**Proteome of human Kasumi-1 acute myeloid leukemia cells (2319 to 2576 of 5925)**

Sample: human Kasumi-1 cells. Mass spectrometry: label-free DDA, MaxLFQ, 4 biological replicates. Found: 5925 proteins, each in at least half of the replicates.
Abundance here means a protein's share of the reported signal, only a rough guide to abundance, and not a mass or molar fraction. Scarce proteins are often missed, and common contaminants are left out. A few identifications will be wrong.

2319. NDUFB11 — 52 ppm
2320. GNAQ — 52 ppm
2321. SNX27 — 52 ppm
2322. ARF5 — 52 ppm
2323. MRPL38 — 52 ppm
2324. CARM1 — 52 ppm
2325. GNAI3 — 52 ppm
2326. GINS3 — 52 ppm
2327. RPP30 — 52 ppm
2328. TERF2 — 52 ppm
2329. CUL4B — 52 ppm
2330. RNASEH2C — 52 ppm
2331. BIRC6 — 52 ppm
2332. TMED7/TICAM2 — 52 ppm
2333. NDUFAF4 — 52 ppm
2334. SPEN — 52 ppm
2335. OGFOD1 — 52 ppm
2336. PRPSAP2 — 52 ppm
2337. POLR1C — 52 ppm
2338. DUSP23 — 52 ppm
2339. F10 — 52 ppm
2340. IWS1 — 52 ppm
2341. COX7C — 52 ppm
2342. POLR2E — 51 ppm
2343. PCF11 — 51 ppm
2344. ADD1 — 51 ppm
2345. GNB2 — 51 ppm
2346. TMA16 — 51 ppm
2347. GABPA — 51 ppm
2348. LTN1 — 51 ppm
2349. OTUD6B — 51 ppm
2350. COQ9 — 51 ppm
2351. SHOC2 — 51 ppm
2352. OXA1L — 51 ppm
2353. DR1 — 50 ppm
2354. DENR — 50 ppm
2355. TRMT6 — 50 ppm
2356. PRSS57 — 50 ppm
2357. AP3M1 — 50 ppm
2358. PPP4R2 — 50 ppm
2359. NTPCR — 50 ppm
2360. PRCP — 50 ppm
2361. LARP7 — 50 ppm
2362. FTO — 50 ppm
2363. WDR55 — 50 ppm
2364. PSMF1 — 50 ppm
2365. CNOT9 — 50 ppm
2366. GOLPH3 — 50 ppm
2367. PAK1IP1 — 50 ppm
2368. DHRS7 — 50 ppm
2369. MBLAC2 — 50 ppm
2370. EFHD2 — 50 ppm
2371. CGAS — 50 ppm
2372. SEC11A — 50 ppm
2373. IGF2BP1 — 50 ppm
2374. RCOR1 — 50 ppm
2375. EXOSC7 — 50 ppm
2376. RASAL3 — 50 ppm
2377. DDX41 — 50 ppm
2378. SLC38A10 — 49 ppm
2379. RAB34 — 49 ppm
2380. DNAJC10 — 49 ppm
2381. ABRAXAS2 — 49 ppm
2382. HDHD2 — 49 ppm
2383. VPS18 — 49 ppm
2384. MRPS25 — 49 ppm
2385. PIP4K2A — 49 ppm
2386. VPS36 — 49 ppm
2387. NCOA5 — 49 ppm
2388. NOL9 — 49 ppm
2389. DNAJA3 — 49 ppm
2390. BRAT1 — 49 ppm
2391. GTF3C4 — 49 ppm
2392. RMC1 — 48 ppm
2393. RIC8A — 48 ppm
2394. FGD3 — 48 ppm
2395. WTAP — 48 ppm
2396. CTSB — 48 ppm
2397. ATRX — 48 ppm
2398. ADGRE5 — 48 ppm
2399. VPS11 — 48 ppm
2400. RAB5B — 48 ppm
2401. SQOR — 48 ppm
2402. FAHD2A — 48 ppm
2403. PSMG2 — 48 ppm
2404. ZC3H4 — 48 ppm
2405. MRPL1 — 48 ppm
2406. LMNA — 48 ppm
2407. ALCAM — 48 ppm
2408. SCPEP1 — 48 ppm
2409. ERGIC1 — 48 ppm
2410. EXOSC8 — 48 ppm
2411. HEBP1 — 48 ppm
2412. MYG1 — 48 ppm
2413. ASNS — 48 ppm
2414. TXNDC9 — 48 ppm
2415. POLE3 — 48 ppm
2416. YKT6 — 48 ppm
2417. KEAP1 — 48 ppm
2418. TOR1AIP2 — 48 ppm
2419. BAX — 48 ppm
2420. ASF1B — 48 ppm
2421. RPS6KA4 — 47 ppm
2422. GCA — 47 ppm
2423. RREB1 — 47 ppm
2424. CAST — 47 ppm
2425. WDFY4 — 47 ppm
2426. HELLS — 47 ppm
2427. LUZP1 — 47 ppm
2428. APLP2 — 47 ppm
2429. HCCS — 47 ppm
2430. MICOS13 — 47 ppm
2431. BCL2L13 — 47 ppm
2432. FAM114A2 — 47 ppm
2433. PTPRE — 47 ppm
2434. NUP37 — 47 ppm
2435. CLGN — 47 ppm
2436. CCNT1 — 47 ppm
2437. RBBP6 — 47 ppm
2438. NAGK — 47 ppm
2439. MAIP1 — 47 ppm
2440. CTDP1 — 47 ppm
2441. BMI1 — 47 ppm
2442. CSNK1A1/CSNK1A1L — 47 ppm
2443. PRPSAP1 — 47 ppm
2444. PDXDC1 — 47 ppm
2445. ATL2 — 47 ppm
2446. TASOR — 46 ppm
2447. UTP3 — 46 ppm
2448. EIF2D — 46 ppm
2449. DNAJB6 — 46 ppm
2450. RPRD2 — 46 ppm
2451. TACC3 — 46 ppm
2452. COX20 — 46 ppm
2453. NT5C — 46 ppm
2454. BOD1L1 — 46 ppm
2455. DOK1 — 46 ppm
2456. TCF25 — 46 ppm
2457. HOOK3 — 46 ppm
2458. TNPO2 — 46 ppm
2459. SLC25A20 — 46 ppm
2460. SNF8 — 46 ppm
2461. SMARCA2 — 46 ppm
2462. NCAPD3 — 46 ppm
2463. SEC24D — 45 ppm
2464. STK4 — 45 ppm
2465. IPO8 — 45 ppm
2466. AP3S1 — 45 ppm
2467. ELF1 — 45 ppm
2468. CHCHD4 — 45 ppm
2469. ACADSB — 45 ppm
2470. INTS4 — 45 ppm
2471. SETD3 — 45 ppm
2472. TRMT2A — 45 ppm
2473. NEDD8 — 45 ppm
2474. INPPL1 — 45 ppm
2475. GCLC — 45 ppm
2476. MPI — 45 ppm
2477. RRP15 — 45 ppm
2478. COA4 — 45 ppm
2479. PYM1 — 45 ppm
2480. MFAP1 — 45 ppm
2481. GNG2 — 45 ppm
2482. ICAM3 — 45 ppm
2483. USP36 — 45 ppm
2484. NDUFAB1 — 44 ppm
2485. ZMYND8 — 44 ppm
2486. INTS5 — 44 ppm
2487. ANAPC1 — 44 ppm
2488. MORC2 — 44 ppm
2489. PPIL4 — 44 ppm
2490. HEXIM1 — 44 ppm
2491. RIOX2 — 44 ppm
2492. FLI1 — 44 ppm
2493. DHX8 — 44 ppm
2494. TUBB2B — 44 ppm
2495. KIFBP — 44 ppm
2496. LAIR1 — 44 ppm
2497. TIMM8B — 44 ppm
2498. SYNE1 — 44 ppm
2499. SEC62 — 44 ppm
2500. UCK2 — 44 ppm
2501. GOPC — 44 ppm
2502. NADSYN1 — 44 ppm
2503. NDUFA6 — 44 ppm
2504. AKAP1 — 44 ppm
2505. GNPAT — 44 ppm
2506. LY75 — 44 ppm
2507. CPNE2 — 44 ppm
2508. POLR1E — 44 ppm
2509. DHODH — 44 ppm
2510. RIOX1 — 44 ppm
2511. NOP10 — 44 ppm
2512. TRA2A — 44 ppm
2513. CCDC12 — 44 ppm
2514. OSTC — 43 ppm
2515. MIDEAS — 43 ppm
2516. CAB39 — 43 ppm
2517. RABL6 — 43 ppm
2518. DBR1 — 43 ppm
2519. NUDT19 — 43 ppm
2520. SRSF4 — 43 ppm
2521. COMMD9 — 43 ppm
2522. ARHGAP35 — 43 ppm
2523. PHIP — 43 ppm
2524. ENDOG — 43 ppm
2525. APAF1 — 43 ppm
2526. TOR4A — 43 ppm
2527. LAMTOR3 — 43 ppm
2528. PFDN4 — 43 ppm
2529. TRAF2 — 43 ppm
2530. KLHL6 — 43 ppm
2531. E9PSI1 – Transmembrane 9 superfamily member — 43 ppm
2532. COQ5 — 43 ppm
2533. SH3GL1 — 43 ppm
2534. PHKB — 43 ppm
2535. PRIM1 — 43 ppm
2536. MATK — 43 ppm
2537. MTAP — 43 ppm
2538. ZC3HC1 — 43 ppm
2539. BABAM1 — 43 ppm
2540. ABCB7 — 43 ppm
2541. SQSTM1 — 43 ppm
2542. TXLNG — 42 ppm
2543. DCAF1 — 42 ppm
2544. PRP4K — 42 ppm
2545. PYCR2 — 42 ppm
2546. RNF126 — 42 ppm
2547. SBNO1 — 42 ppm
2548. NAGA — 42 ppm
2549. TRIM24 — 42 ppm
2550. COPS7B — 42 ppm
2551. PITHD1 — 42 ppm
2552. PPP1CC — 42 ppm
2553. DHX37 — 42 ppm
2554. UBXN4 — 42 ppm
2555. VPS33A — 42 ppm
2556. PIN4 — 42 ppm
2557. MTSS1 — 42 ppm
2558. PCYOX1 — 42 ppm
2559. UBLCP1 — 42 ppm
2560. PCYT1A — 42 ppm
2561. GLUL — 42 ppm
2562. CERT1 — 42 ppm
2563. RPS27L — 42 ppm
2564. EPHX1 — 42 ppm
2565. PRRC1 — 42 ppm
2566. USP47 — 42 ppm
2567. ACSL1 — 42 ppm
2568. RAB11FIP1 — 42 ppm
2569. DDX31 — 42 ppm
2570. PRKCB — 42 ppm
2571. COPS6 — 41 ppm
2572. NOL10 — 41 ppm
2573. MRC2 — 41 ppm
2574. FANCD2 — 41 ppm
2575. CNOT3 — 41 ppm
2576. NCDN — 41 ppm